## Proteins in the 21,000 g urinary extracellular vesicle pellet from a healthy human after uromodulin removal (rows 1–170 of 1706)

Urinary extracellular vesicles are small membrane-bound particles shed into urine by cells along the kidney tubules and the lower urinary and genital tract. Their protein cargo is studied as a non-invasive window on kidney physiology and disease. Here vesicles were collected from first-morning urine by a relatively low-speed spin (about 21,000 g) in an ordinary microcentrifuge rather than by ultracentrifugation. Uromodulin (Tamm-Horsfall protein), which forms filaments that co-sediment with vesicles, was stripped from the pellet by repeated washes in low-ionic-strength buffer with EDTA.

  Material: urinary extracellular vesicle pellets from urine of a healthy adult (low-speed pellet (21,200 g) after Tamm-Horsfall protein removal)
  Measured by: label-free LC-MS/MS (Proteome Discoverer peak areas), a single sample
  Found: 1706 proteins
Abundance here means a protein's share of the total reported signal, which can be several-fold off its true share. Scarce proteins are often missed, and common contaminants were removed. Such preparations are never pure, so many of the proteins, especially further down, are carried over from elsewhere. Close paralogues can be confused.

{"Rank": 1, "Gene": "ACTG1", "Accession": "P63261", "Name": "Actin, cytoplasmic 2", "Abundance (ppm)": 37000, "Known location": "cytoplasm and cytoskeleton"}
{"Rank": 2, "Gene": "APOD", "Accession": "P05090", "Name": "Apolipoprotein D", "Abundance (ppm)": 26000, "Known location": "secreted"}
{"Rank": 3, "Gene": "CKB", "Accession": "P12277", "Name": "Creatine kinase B-type", "Abundance (ppm)": 14000, "Known location": "cytoplasm and cytosol"}
{"Rank": 4, "Gene": "ACP3", "Accession": "P15309", "Name": "Prostatic acid phosphatase", "Abundance (ppm)": 14000, "Known location": "secreted and cell membrane"}
{"Rank": 5, "Gene": "MME", "Accession": "P08473", "Name": "Neprilysin", "Abundance (ppm)": 12000, "Known location": "cell membrane"}
{"Rank": 6, "Gene": "ACTBL2", "Accession": "Q562R1", "Name": "Beta-actin-like protein 2", "Abundance (ppm)": 11000, "Known location": "cytoplasm and cytoskeleton"}
{"Rank": 7, "Gene": "ANPEP", "Accession": "P15144", "Name": "Aminopeptidase N", "Abundance (ppm)": 10000, "Known location": "cell membrane"}
{"Rank": 8, "Gene": "GAPDH", "Accession": "P04406", "Name": "Glyceraldehyde-3-phosphate dehydrogenase", "Abundance (ppm)": 8300, "Known location": "cytoplasm and cytosol"}
{"Rank": 9, "Gene": "UBC", "Accession": "F5H747", "Name": "Polyubiquitin-C", "Abundance (ppm)": 8200, "Known location": ""}
{"Rank": 10, "Gene": "PEBP1", "Accession": "P30086", "Name": "Phosphatidylethanolamine-binding protein 1", "Abundance (ppm)": 8100, "Known location": "cytoplasm"}
{"Rank": 11, "Gene": "DPEP1", "Accession": "P16444", "Name": "Dipeptidase 1", "Abundance (ppm)": 8100, "Known location": "apical cell membrane and cell projection"}
{"Rank": 12, "Gene": "ENO1", "Accession": "P06733", "Name": "Alpha-enolase", "Abundance (ppm)": 8100, "Known location": "cytoplasm and cell membrane"}
{"Rank": 13, "Gene": "TGM4", "Accession": "P49221", "Name": "Protein-glutamine gamma-glutamyltransferase 4", "Abundance (ppm)": 7400, "Known location": ""}
{"Rank": 14, "Gene": "EEF1A1", "Accession": "P68104", "Name": "Elongation factor 1-alpha 1", "Abundance (ppm)": 7100, "Known location": "cytoplasm and nucleus"}
{"Rank": 15, "Gene": "EEF1A2", "Accession": "Q05639", "Name": "Elongation factor 1-alpha 2", "Abundance (ppm)": 6900, "Known location": "endoplasmic reticulum"}
{"Rank": 16, "Gene": "KRT19", "Accession": "P08727", "Name": "Keratin, type I cytoskeletal 19", "Abundance (ppm)": 6300, "Known location": ""}
{"Rank": 17, "Gene": "S100A9", "Accession": "P06702", "Name": "Protein S100-A9", "Abundance (ppm)": 6000, "Known location": "secreted and cytoplasm"}
{"Rank": 18, "Gene": "PPIA", "Accession": "P62937", "Name": "Peptidyl-prolyl cis-trans isomerase A", "Abundance (ppm)": 5700, "Known location": "cytoplasm and secreted"}
{"Rank": 19, "Gene": "NAPSA", "Accession": "O96009", "Name": "Napsin-A", "Abundance (ppm)": 5300, "Known location": "secreted"}
{"Rank": 20, "Gene": "CLU", "Accession": "P10909", "Name": "Clusterin", "Abundance (ppm)": 5300, "Known location": "secreted and cytoplasm"}
{"Rank": 21, "Gene": "GSTA2", "Accession": "P09210", "Name": "Glutathione S-transferase A2", "Abundance (ppm)": 5200, "Known location": "cytoplasm"}
{"Rank": 22, "Gene": "RAB3B", "Accession": "P20337", "Name": "Ras-related protein Rab-3B", "Abundance (ppm)": 5200, "Known location": "cell membrane and Golgi"}
{"Rank": 23, "Gene": "EZR", "Accession": "P15311", "Name": "Ezrin", "Abundance (ppm)": 5200, "Known location": "apical cell membrane and cell projection"}
{"Rank": 24, "Gene": "CALM1", "Accession": "P0DP23", "Name": "Calmodulin-1", "Abundance (ppm)": 5000, "Known location": "cytoplasm and cytoskeleton"}
{"Rank": 25, "Gene": "S100A6", "Accession": "R4GN98", "Name": "Protein S100", "Abundance (ppm)": 4900, "Known location": ""}
{"Rank": 26, "Gene": "GNA12", "Accession": "Q03113", "Name": "Guanine nucleotide-binding protein subunit alpha-12", "Abundance (ppm)": 4800, "Known location": "cell membrane and lateral cell membrane"}
{"Rank": 27, "Gene": "GSTA1", "Accession": "P08263", "Name": "Glutathione S-transferase A1", "Abundance (ppm)": 4800, "Known location": "cytoplasm"}
{"Rank": 28, "Gene": "DPP4", "Accession": "P27487", "Name": "Dipeptidyl peptidase 4", "Abundance (ppm)": 4700, "Known location": "secreted and cell membrane"}
{"Rank": 29, "Gene": "PGK1", "Accession": "P00558", "Name": "Phosphoglycerate kinase 1", "Abundance (ppm)": 4700, "Known location": "cytoplasm and cytosol"}
{"Rank": 30, "Gene": "GNB1", "Accession": "P62873", "Name": "Guanine nucleotide-binding protein G(I)/G(S)/G(T) subunit beta-1", "Abundance (ppm)": 4600, "Known location": ""}
{"Rank": 31, "Gene": "SORD", "Accession": "Q00796", "Name": "Sorbitol dehydrogenase", "Abundance (ppm)": 4600, "Known location": "mitochondrion and cell projection"}
{"Rank": 32, "Gene": "RDX", "Accession": "P35241", "Name": "Radixin", "Abundance (ppm)": 4600, "Known location": "cell membrane and cytoplasm"}
{"Rank": 33, "Gene": "LDHB", "Accession": "P07195", "Name": "L-lactate dehydrogenase B chain", "Abundance (ppm)": 4600, "Known location": "cytoplasm and mitochondrion"}
{"Rank": 34, "Gene": "MUC1", "Accession": "A0A087X2A4", "Name": "Mucin-1", "Abundance (ppm)": 4500, "Known location": ""}
{"Rank": 35, "Gene": "TPI1", "Accession": "P60174", "Name": "Triosephosphate isomerase", "Abundance (ppm)": 4500, "Known location": "cytoplasm"}
{"Rank": 36, "Gene": "SLC12A1", "Accession": "Q13621", "Name": "Solute carrier family 12 member 1", "Abundance (ppm)": 4400, "Known location": "apical cell membrane"}
{"Rank": 37, "Gene": "CFL1", "Accession": "P23528", "Name": "Cofilin-1", "Abundance (ppm)": 4300, "Known location": "nucleus and cytoplasm"}
{"Rank": 38, "Gene": "MSN", "Accession": "P26038", "Name": "Moesin", "Abundance (ppm)": 4300, "Known location": "cell membrane and cytoplasm"}
{"Rank": 39, "Gene": "YWHAZ", "Accession": "P63104", "Name": "14-3-3 protein zeta/delta", "Abundance (ppm)": 4300, "Known location": "cytoplasm and melanosome"}
{"Rank": 40, "Gene": "GNB2", "Accession": "P62879", "Name": "Guanine nucleotide-binding protein G(I)/G(S)/G(T) subunit beta-2", "Abundance (ppm)": 4200, "Known location": "cytoplasm and perinuclear region"}
{"Rank": 41, "Gene": "GSTP1", "Accession": "P09211", "Name": "Glutathione S-transferase P", "Abundance (ppm)": 4200, "Known location": "cytoplasm and mitochondrion"}
{"Rank": 42, "Gene": "KRT8", "Accession": "P05787", "Name": "Keratin, type II cytoskeletal 8", "Abundance (ppm)": 4000, "Known location": "cytoplasm and nucleus"}
{"Rank": 43, "Gene": "SFN", "Accession": "P31947", "Name": "14-3-3 protein sigma", "Abundance (ppm)": 4000, "Known location": "cytoplasm and nucleus"}
{"Rank": 44, "Gene": "CDC42", "Accession": "P60953", "Name": "Cell division control protein 42 homolog", "Abundance (ppm)": 3900, "Known location": "cell membrane and cytoplasm"}
{"Rank": 45, "Gene": "RAB3D", "Accession": "O95716", "Name": "Ras-related protein Rab-3D", "Abundance (ppm)": 3900, "Known location": "cell membrane"}
{"Rank": 46, "Gene": "GNA13", "Accession": "Q14344", "Name": "Guanine nucleotide-binding protein subunit alpha-13", "Abundance (ppm)": 3800, "Known location": "cell membrane and melanosome"}
{"Rank": 47, "Gene": "GNAI2", "Accession": "P04899", "Name": "Guanine nucleotide-binding protein G(i) subunit alpha-2", "Abundance (ppm)": 3700, "Known location": "cytoplasm and cytoskeleton"}
{"Rank": 48, "Gene": "S100A8", "Accession": "P05109", "Name": "Protein S100-A8", "Abundance (ppm)": 3700, "Known location": "secreted and cytoplasm"}
{"Rank": 49, "Gene": "RAB3A", "Accession": "P20336", "Name": "Ras-related protein Rab-3A", "Abundance (ppm)": 3700, "Known location": "cytoplasm and cytosol"}
{"Rank": 50, "Gene": "YWHAE", "Accession": "P62258", "Name": "14-3-3 protein epsilon", "Abundance (ppm)": 3600, "Known location": "nucleus and cytoplasm"}
{"Rank": 51, "Gene": "PRDX6", "Accession": "P30041", "Name": "Peroxiredoxin-6", "Abundance (ppm)": 3600, "Known location": "cytoplasm and lysosome"}
{"Rank": 52, "Gene": "CNDP2", "Accession": "Q96KP4", "Name": "Cytosolic non-specific dipeptidase", "Abundance (ppm)": 3600, "Known location": "cytoplasm"}
{"Rank": 53, "Gene": "GNAS", "Accession": "P63092", "Name": "Guanine nucleotide-binding protein G(s) subunit alpha isoforms short", "Abundance (ppm)": 3500, "Known location": "cell membrane"}
{"Rank": 54, "Gene": "MASP2", "Accession": "O00187", "Name": "Mannan-binding lectin serine protease 2", "Abundance (ppm)": 3400, "Known location": "secreted"}
{"Rank": 55, "Gene": "YWHAG", "Accession": "P61981", "Name": "14-3-3 protein gamma", "Abundance (ppm)": 3400, "Known location": "cytoplasm and cytosol"}
{"Rank": 56, "Gene": "PKM", "Accession": "P14618", "Name": "Pyruvate kinase PKM", "Abundance (ppm)": 3400, "Known location": "cytoplasm and nucleus"}
{"Rank": 57, "Gene": "VDAC1", "Accession": "P21796", "Name": "Non-selective voltage-gated ion channel VDAC1", "Abundance (ppm)": 3300, "Known location": "mitochondrion and cell membrane"}
{"Rank": 58, "Gene": "YWHAB", "Accession": "P31946", "Name": "14-3-3 protein beta/alpha", "Abundance (ppm)": 3300, "Known location": "cytoplasm and melanosome"}
{"Rank": 59, "Gene": "PRDX1", "Accession": "Q06830", "Name": "Peroxiredoxin-1", "Abundance (ppm)": 3300, "Known location": "cytoplasm and melanosome"}
{"Rank": 60, "Gene": "TUBB4B", "Accession": "P68371", "Name": "Tubulin beta-4B chain", "Abundance (ppm)": 3300, "Known location": "cytoplasm and cytoskeleton"}
{"Rank": 61, "Gene": "YWHAH", "Accession": "Q04917", "Name": "14-3-3 protein eta", "Abundance (ppm)": 3300, "Known location": ""}
{"Rank": 62, "Gene": "TUBB", "Accession": "P07437", "Name": "Tubulin beta chain", "Abundance (ppm)": 3300, "Known location": "cytoplasm and cytoskeleton"}
{"Rank": 63, "Gene": "KRT18", "Accession": "F8VZY9", "Name": "Keratin, type I cytoskeletal 18", "Abundance (ppm)": 3200, "Known location": ""}
{"Rank": 64, "Gene": "ATP6V1B1", "Accession": "P15313", "Name": "V-type proton ATPase subunit B, kidney isoform", "Abundance (ppm)": 3200, "Known location": "apical cell membrane and basolateral cell membrane"}
{"Rank": 65, "Gene": "PRDX2", "Accession": "P32119", "Name": "Peroxiredoxin-2", "Abundance (ppm)": 3200, "Known location": "cytoplasm"}
{"Rank": 66, "Gene": "TUBB2A", "Accession": "Q13885", "Name": "Tubulin beta-2A chain", "Abundance (ppm)": 3100, "Known location": "cytoplasm and cytoskeleton"}
{"Rank": 67, "Gene": "YWHAQ", "Accession": "P27348", "Name": "14-3-3 protein theta", "Abundance (ppm)": 3100, "Known location": "cytoplasm"}
{"Rank": 68, "Gene": "ALDOA", "Accession": "P04075", "Name": "Fructose-bisphosphate aldolase A", "Abundance (ppm)": 3000, "Known location": "cytoplasm and myofibril"}
{"Rank": 69, "Gene": "TUBA1A", "Accession": "Q71U36", "Name": "Tubulin alpha-1A chain", "Abundance (ppm)": 3000, "Known location": "cytoplasm and cytoskeleton"}
{"Rank": 70, "Gene": "HSPA1A", "Accession": "P0DMV8", "Name": "Heat shock 70 kDa protein 1A", "Abundance (ppm)": 3000, "Known location": "cytoplasm and nucleus"}
{"Rank": 71, "Gene": "HSP90AA1", "Accession": "P07900", "Name": "Heat shock protein HSP 90-alpha", "Abundance (ppm)": 2900, "Known location": "nucleus and cytoplasm"}
{"Rank": 72, "Gene": "TUBA1C", "Accession": "Q9BQE3", "Name": "Tubulin alpha-1C chain", "Abundance (ppm)": 2800, "Known location": "cytoplasm and cytoskeleton"}
{"Rank": 73, "Gene": "GGT1", "Accession": "P19440", "Name": "Glutathione hydrolase 1 proenzyme", "Abundance (ppm)": 2800, "Known location": "cell membrane"}
{"Rank": 74, "Gene": "RAB1A", "Accession": "P62820", "Name": "Ras-related protein Rab-1A", "Abundance (ppm)": 2800, "Known location": "Golgi and endoplasmic reticulum"}
{"Rank": 75, "Gene": "PFN1", "Accession": "P07737", "Name": "Profilin-1", "Abundance (ppm)": 2800, "Known location": "cytoplasm and cytoskeleton"}
{"Rank": 76, "Gene": "ANXA5", "Accession": "P08758", "Name": "Annexin A5", "Abundance (ppm)": 2800, "Known location": ""}
{"Rank": 77, "Gene": "RAB8A", "Accession": "P61006", "Name": "Ras-related protein Rab-8A", "Abundance (ppm)": 2800, "Known location": "cell membrane and Golgi"}
{"Rank": 78, "Gene": "RAP1A", "Accession": "P62834", "Name": "Ras-related protein Rap-1A", "Abundance (ppm)": 2800, "Known location": "cell membrane and cytoplasm"}
{"Rank": 79, "Gene": "HSPA8", "Accession": "P11142", "Name": "Heat shock cognate 71 kDa protein", "Abundance (ppm)": 2800, "Known location": "cytoplasm and melanosome"}
{"Rank": 80, "Gene": "ALDOB", "Accession": "P05062", "Name": "Fructose-bisphosphate aldolase B", "Abundance (ppm)": 2700, "Known location": "cytoplasm and cytosol"}
{"Rank": 81, "Gene": "GNB4", "Accession": "Q9HAV0", "Name": "Guanine nucleotide-binding protein subunit beta-4", "Abundance (ppm)": 2700, "Known location": ""}
{"Rank": 82, "Gene": "OLFM4", "Accession": "Q6UX06", "Name": "Olfactomedin-4", "Abundance (ppm)": 2700, "Known location": "secreted and extracellular space"}
{"Rank": 83, "Gene": "KLK3", "Accession": "P07288", "Name": "Prostate-specific antigen", "Abundance (ppm)": 2600, "Known location": "secreted"}
{"Rank": 84, "Gene": "IDH1", "Accession": "O75874", "Name": "Isocitrate dehydrogenase [NADP] cytoplasmic", "Abundance (ppm)": 2600, "Known location": "cytoplasm and cytosol"}
{"Rank": 85, "Gene": "GSTM3", "Accession": "P21266", "Name": "Glutathione S-transferase Mu 3", "Abundance (ppm)": 2600, "Known location": "cytoplasm"}
{"Rank": 86, "Gene": "HSPB1", "Accession": "P04792", "Name": "Heat shock protein beta-1", "Abundance (ppm)": 2600, "Known location": "cytoplasm and nucleus"}
{"Rank": 87, "Gene": "CLIC1", "Accession": "O00299", "Name": "Chloride intracellular channel protein 1", "Abundance (ppm)": 2600, "Known location": "nucleus and cytoplasm"}
{"Rank": 88, "Gene": "RAB12", "Accession": "Q6IQ22", "Name": "Ras-related protein Rab-12", "Abundance (ppm)": 2600, "Known location": "recycling endosome membrane and lysosome"}
{"Rank": 89, "Gene": "RAB10", "Accession": "P61026", "Name": "Ras-related protein Rab-10", "Abundance (ppm)": 2500, "Known location": "cytoplasmic vesicle membrane and Golgi"}
{"Rank": 90, "Gene": "HSP90AB4P", "Accession": "Q58FF6", "Name": "Putative heat shock protein HSP 90-beta 4", "Abundance (ppm)": 2500, "Known location": "cytoplasm"}
{"Rank": 91, "Gene": "RAB35", "Accession": "Q15286", "Name": "Ras-related protein Rab-35", "Abundance (ppm)": 2500, "Known location": "cell membrane and membrane"}
{"Rank": 92, "Gene": "TXN", "Accession": "P10599", "Name": "Thioredoxin", "Abundance (ppm)": 2500, "Known location": "nucleus and cytoplasm"}
{"Rank": 93, "Gene": "HSPA2", "Accession": "P54652", "Name": "Heat shock-related 70 kDa protein 2", "Abundance (ppm)": 2500, "Known location": "cytoplasm and cytoskeleton"}
{"Rank": 94, "Gene": "XPNPEP2", "Accession": "O43895", "Name": "Xaa-Pro aminopeptidase 2", "Abundance (ppm)": 2500, "Known location": "cell membrane"}
{"Rank": 95, "Gene": "TUBB4A", "Accession": "P04350", "Name": "Tubulin beta-4A chain", "Abundance (ppm)": 2400, "Known location": "cytoplasm and cytoskeleton"}
{"Rank": 96, "Gene": "TUBA4A", "Accession": "P68366", "Name": "Tubulin alpha-4A chain", "Abundance (ppm)": 2400, "Known location": "cytoplasm and cytoskeleton"}
{"Rank": 97, "Gene": "CA2", "Accession": "P00918", "Name": "Carbonic anhydrase 2", "Abundance (ppm)": 2400, "Known location": "cytoplasm and cell membrane"}
{"Rank": 98, "Gene": "ASS1", "Accession": "P00966", "Name": "Argininosuccinate synthase", "Abundance (ppm)": 2400, "Known location": "cytoplasm and cytosol"}
{"Rank": 99, "Gene": "ATP6V1A", "Accession": "P38606", "Name": "V-type proton ATPase catalytic subunit A", "Abundance (ppm)": 2400, "Known location": "cytoplasm and cytosol"}
{"Rank": 100, "Gene": "DEFA1", "Accession": "P59665", "Name": "Neutrophil defensin 1", "Abundance (ppm)": 2300, "Known location": "secreted"}
{"Rank": 101, "Gene": "GLO1", "Accession": "Q04760", "Name": "Lactoylglutathione lyase", "Abundance (ppm)": 2300, "Known location": ""}
{"Rank": 102, "Gene": "ATP6V1B2", "Accession": "P21281", "Name": "V-type proton ATPase subunit B, brain isoform", "Abundance (ppm)": 2200, "Known location": "apical cell membrane and melanosome"}
{"Rank": 103, "Gene": "RAB4A", "Accession": "P20338", "Name": "Ras-related protein Rab-4A", "Abundance (ppm)": 2200, "Known location": "membrane and cytoplasm"}
{"Rank": 104, "Gene": "RAB1B", "Accession": "Q9H0U4", "Name": "Ras-related protein Rab-1B", "Abundance (ppm)": 2200, "Known location": "cytoplasm and membrane"}
{"Rank": 105, "Gene": "IST1", "Accession": "P53990", "Name": "IST1 homolog", "Abundance (ppm)": 2200, "Known location": "cytoplasmic vesicle and cytoplasm"}
{"Rank": 106, "Gene": "PARK7", "Accession": "Q99497", "Name": "Parkinson disease protein 7", "Abundance (ppm)": 2200, "Known location": "cell membrane and cytoplasm"}
{"Rank": 107, "Gene": "PODXL", "Accession": "O00592", "Name": "Podocalyxin", "Abundance (ppm)": 2100, "Known location": "apical cell membrane and cell projection"}
{"Rank": 108, "Gene": "S100A11", "Accession": "P31949", "Name": "Protein S100-A11", "Abundance (ppm)": 2100, "Known location": "cytoplasm and nucleus"}
{"Rank": 109, "Gene": "CRYAB", "Accession": "P02511", "Name": "Alpha-crystallin B chain", "Abundance (ppm)": 2000, "Known location": "cytoplasm and nucleus"}
{"Rank": 110, "Gene": "ANXA2", "Accession": "P07355", "Name": "Annexin A2", "Abundance (ppm)": 2000, "Known location": "secreted and extracellular space"}
{"Rank": 111, "Gene": "RAB43", "Accession": "Q86YS6", "Name": "Ras-related protein Rab-43", "Abundance (ppm)": 2000, "Known location": "cytoplasmic vesicle and phagosome"}
{"Rank": 112, "Gene": "RAB14", "Accession": "P61106", "Name": "Ras-related protein Rab-14", "Abundance (ppm)": 1900, "Known location": "recycling endosome and early endosome membrane"}
{"Rank": 113, "Gene": "TUBB6", "Accession": "K7ESM5", "Name": "Tubulin beta chain", "Abundance (ppm)": 1900, "Known location": ""}
{"Rank": 114, "Gene": "PDCD6IP", "Accession": "Q8WUM4", "Name": "Programmed cell death 6-interacting protein", "Abundance (ppm)": 1900, "Known location": "cytoplasm and cytosol"}
{"Rank": 115, "Gene": "APOA4", "Accession": "P06727", "Name": "Apolipoprotein A-IV", "Abundance (ppm)": 1900, "Known location": "secreted"}
{"Rank": 116, "Gene": "GPI", "Accession": "P06744", "Name": "Glucose-6-phosphate isomerase", "Abundance (ppm)": 1900, "Known location": "cytoplasm and secreted"}
{"Rank": 117, "Gene": "APOA1", "Accession": "P02647", "Name": "Apolipoprotein A-I", "Abundance (ppm)": 1900, "Known location": "secreted"}
{"Rank": 118, "Gene": "GNB3", "Accession": "F5H100", "Name": "Guanine nucleotide-binding protein G(I)/G(S)/G(T) subunit beta-3", "Abundance (ppm)": 1900, "Known location": ""}
{"Rank": 119, "Gene": "ANXA4", "Accession": "P09525", "Name": "Annexin A4", "Abundance (ppm)": 1900, "Known location": "zymogen granule membrane"}
{"Rank": 120, "Gene": "ANXA11", "Accession": "P50995", "Name": "Annexin A11", "Abundance (ppm)": 1800, "Known location": "cytoplasm and melanosome"}
{"Rank": 121, "Gene": "GDI2", "Accession": "P50395", "Name": "Rab GDP dissociation inhibitor beta", "Abundance (ppm)": 1700, "Known location": "cytoplasm and membrane"}
{"Rank": 122, "Gene": "CFL2", "Accession": "Q9Y281", "Name": "Cofilin-2", "Abundance (ppm)": 1700, "Known location": "nucleus and cytoplasm"}
{"Rank": 123, "Gene": "SERPINA5", "Accession": "P05154", "Name": "Plasma serine protease inhibitor", "Abundance (ppm)": 1700, "Known location": "secreted and extracellular space"}
{"Rank": 124, "Gene": "HSPA5", "Accession": "P11021", "Name": "Endoplasmic reticulum chaperone BiP", "Abundance (ppm)": 1700, "Known location": "endoplasmic reticulum and melanosome"}
{"Rank": 125, "Gene": "MDH1", "Accession": "P40925", "Name": "Malate dehydrogenase, cytoplasmic", "Abundance (ppm)": 1700, "Known location": "cytoplasm and cytosol"}
{"Rank": 126, "Gene": "NHERF1", "Accession": "O14745", "Name": "Na(+)/H(+) exchange regulatory cofactor NHE-RF1", "Abundance (ppm)": 1700, "Known location": "cytoplasm and apical cell membrane"}
{"Rank": 127, "Gene": "EGF", "Accession": "P01133", "Name": "Pro-epidermal growth factor", "Abundance (ppm)": 1700, "Known location": "membrane"}
{"Rank": 128, "Gene": "RAB6A", "Accession": "P20340", "Name": "Ras-related protein Rab-6A", "Abundance (ppm)": 1600, "Known location": "Golgi and cytoplasmic vesicle"}
{"Rank": 129, "Gene": "RAC2", "Accession": "P15153", "Name": "Ras-related C3 botulinum toxin substrate 2", "Abundance (ppm)": 1600, "Known location": "cytoplasm"}
{"Rank": 130, "Gene": "AKR1B1", "Accession": "P15121", "Name": "Aldo-keto reductase family 1 member B1", "Abundance (ppm)": 1600, "Known location": "cytoplasm"}
{"Rank": 131, "Gene": "RAB13", "Accession": "P51153", "Name": "Ras-related protein Rab-13", "Abundance (ppm)": 1600, "Known location": "cell membrane and cytoplasmic vesicle membrane"}
{"Rank": 132, "Gene": "RAC1", "Accession": "P63000", "Name": "Ras-related C3 botulinum toxin substrate 1", "Abundance (ppm)": 1600, "Known location": "cell membrane and melanosome"}
{"Rank": 133, "Gene": "RALB", "Accession": "P11234", "Name": "Ras-related protein Ral-B", "Abundance (ppm)": 1600, "Known location": "cell membrane and midbody"}
{"Rank": 134, "Gene": "MYH14", "Accession": "Q7Z406", "Name": "Myosin-14", "Abundance (ppm)": 1600, "Known location": ""}
{"Rank": 135, "Gene": "KLK2", "Accession": "P20151", "Name": "Kallikrein-2", "Abundance (ppm)": 1500, "Known location": ""}
{"Rank": 136, "Gene": "MIF", "Accession": "P14174", "Name": "Macrophage migration inhibitory factor", "Abundance (ppm)": 1500, "Known location": "secreted and cytoplasm"}
{"Rank": 137, "Gene": "CBR1", "Accession": "P16152", "Name": "Carbonyl reductase [NADPH] 1", "Abundance (ppm)": 1500, "Known location": "cytoplasm"}
{"Rank": 138, "Gene": "ATP6V1E1", "Accession": "P36543", "Name": "V-type proton ATPase subunit E 1", "Abundance (ppm)": 1500, "Known location": "apical cell membrane and cytoplasmic vesicle"}
{"Rank": 139, "Gene": "LAMP2", "Accession": "P13473", "Name": "Lysosome-associated membrane glycoprotein 2", "Abundance (ppm)": 1500, "Known location": "lysosome and endosome membrane"}
{"Rank": 140, "Gene": "RAB27A", "Accession": "P51159", "Name": "Ras-related protein Rab-27A", "Abundance (ppm)": 1500, "Known location": "membrane and melanosome"}
{"Rank": 141, "Gene": "RALA", "Accession": "P11233", "Name": "Ras-related protein Ral-A", "Abundance (ppm)": 1500, "Known location": "cell membrane and cleavage furrow"}
{"Rank": 142, "Gene": "THY1", "Accession": "E9PIM6", "Name": "Thy-1 membrane glycoprotein", "Abundance (ppm)": 1500, "Known location": ""}
{"Rank": 143, "Gene": "PGAM1", "Accession": "P18669", "Name": "Phosphoglycerate mutase 1", "Abundance (ppm)": 1400, "Known location": ""}
{"Rank": 144, "Gene": "RAB27B", "Accession": "O00194", "Name": "Ras-related protein Rab-27B", "Abundance (ppm)": 1400, "Known location": "membrane and late endosome"}
{"Rank": 145, "Gene": "TPP1", "Accession": "O14773", "Name": "Tripeptidyl-peptidase 1", "Abundance (ppm)": 1400, "Known location": "lysosome and melanosome"}
{"Rank": 146, "Gene": "UMOD", "Accession": "P07911", "Name": "Uromodulin", "Abundance (ppm)": 1400, "Known location": "apical cell membrane and basolateral cell membrane"}
{"Rank": 147, "Gene": "RHOA", "Accession": "P61586", "Name": "Transforming protein RhoA", "Abundance (ppm)": 1300, "Known location": "cell membrane and cytoplasm"}
{"Rank": 148, "Gene": "CAPG", "Accession": "P40121", "Name": "Macrophage-capping protein", "Abundance (ppm)": 1300, "Known location": "nucleus and cytoplasm"}
{"Rank": 149, "Gene": "FBP1", "Accession": "P09467", "Name": "Fructose-1,6-bisphosphatase 1", "Abundance (ppm)": 1300, "Known location": ""}
{"Rank": 150, "Gene": "CSTB", "Accession": "P04080", "Name": "Cystatin-B", "Abundance (ppm)": 1300, "Known location": "cytoplasm and nucleus"}
{"Rank": 151, "Gene": "NDRG1", "Accession": "Q92597", "Name": "Protein NDRG1", "Abundance (ppm)": 1300, "Known location": "cytoplasm and cytosol"}
{"Rank": 152, "Gene": "RHOC", "Accession": "Q5JR08", "Name": "Rho-related GTP-binding protein RhoC", "Abundance (ppm)": 1300, "Known location": ""}
{"Rank": 153, "Gene": "CPE", "Accession": "P16870", "Name": "Carboxypeptidase E", "Abundance (ppm)": 1300, "Known location": "cytoplasmic vesicle and secretory vesicle"}
{"Rank": 154, "Gene": "SPON2", "Accession": "Q9BUD6", "Name": "Spondin-2", "Abundance (ppm)": 1300, "Known location": "secreted and extracellular space"}
{"Rank": 155, "Gene": "PDZK1", "Accession": "Q5T2W1", "Name": "Na(+)/H(+) exchange regulatory cofactor NHE-RF3", "Abundance (ppm)": 1300, "Known location": "membrane and cell membrane"}
{"Rank": 156, "Gene": "MYO1C", "Accession": "O00159", "Name": "Unconventional myosin-Ic", "Abundance (ppm)": 1300, "Known location": "cytoplasm and nucleus"}
{"Rank": 157, "Gene": "E9PNW4", "Accession": "E9PNW4", "Name": "UPAR/Ly6 domain-containing protein", "Abundance (ppm)": 1300, "Known location": ""}
{"Rank": 158, "Gene": "HINT1", "Accession": "P49773", "Name": "Adenosine 5'-monophosphoramidase HINT1", "Abundance (ppm)": 1200, "Known location": "cytoplasm and nucleus"}
{"Rank": 159, "Gene": "BHMT", "Accession": "Q93088", "Name": "Betaine--homocysteine S-methyltransferase 1", "Abundance (ppm)": 1200, "Known location": "cytoplasm and cytosol"}
{"Rank": 160, "Gene": "GPRC5C", "Accession": "Q9NQ84", "Name": "G-protein coupled receptor family C group 5 member C", "Abundance (ppm)": 1200, "Known location": "cell membrane and cytoplasmic vesicle membrane"}
{"Rank": 161, "Gene": "PGAM2", "Accession": "P15259", "Name": "Phosphoglycerate mutase 2", "Abundance (ppm)": 1200, "Known location": ""}
{"Rank": 162, "Gene": "AQP1", "Accession": "P29972", "Name": "Aquaporin-1", "Abundance (ppm)": 1200, "Known location": "cell membrane"}
{"Rank": 163, "Gene": "CNP", "Accession": "P09543", "Name": "2',3'-cyclic-nucleotide 3'-phosphodiesterase", "Abundance (ppm)": 1200, "Known location": "membrane and melanosome"}
{"Rank": 164, "Gene": "ASAH1", "Accession": "E7EMM4", "Name": "Acid ceramidase", "Abundance (ppm)": 1200, "Known location": ""}
{"Rank": 165, "Gene": "ITM2B", "Accession": "Q9Y287", "Name": "Integral membrane protein 2B", "Abundance (ppm)": 1200, "Known location": "Golgi and cell membrane"}
{"Rank": 166, "Gene": "AKR1A1", "Accession": "P14550", "Name": "Aldo-keto reductase family 1 member A1", "Abundance (ppm)": 1200, "Known location": "cytoplasm and cytosol"}
{"Rank": 167, "Gene": "WDR1", "Accession": "O75083", "Name": "WD repeat-containing protein 1", "Abundance (ppm)": 1200, "Known location": "cytoplasm and cytoskeleton"}
{"Rank": 168, "Gene": "GSTM2", "Accession": "P28161", "Name": "Glutathione S-transferase Mu 2", "Abundance (ppm)": 1200, "Known location": "cytoplasm"}
{"Rank": 169, "Gene": "GDI1", "Accession": "P31150", "Name": "Rab GDP dissociation inhibitor alpha", "Abundance (ppm)": 1200, "Known location": "cytoplasm and Golgi"}
{"Rank": 170, "Gene": "ARF1", "Accession": "P84077", "Name": "ADP-ribosylation factor 1", "Abundance (ppm)": 1200, "Known location": "Golgi and synapse"}

Brush-border peptidases of the proximal tubule (neprilysin, aminopeptidase N, dipeptidase 1, dipeptidyl peptidase 4) rank high, alongside the thick ascending limb cotransporter SLC12A1, so the pellet carries a clear kidney tubule signature. Prostatic acid phosphatase and transglutaminase 4 point to a substantial contribution from prostate-derived vesicles. Cytosolic cargo typical of vesicles (actins, glycolytic enzymes, 14-3-3 proteins, ERM proteins, small GTPases) is also prominent. Values are each protein's share of the total signal, not absolute amounts. The replicates are aliquots of one urine sample from a single donor.